Title: Oryza sativa proline--tRNA ligase (Os07g0165000) [Q0D8E4]

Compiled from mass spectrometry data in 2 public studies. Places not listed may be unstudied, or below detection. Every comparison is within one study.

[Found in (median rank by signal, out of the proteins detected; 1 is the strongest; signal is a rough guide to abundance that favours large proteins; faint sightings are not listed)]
- seedling: no. 1500 of 4200 (1 study)
- shoot (Oryza sativa with Rhizoctonia solani): no. 1700 of 4300 (1 study)
- shoot: no. 2300 of 4300 (1 study)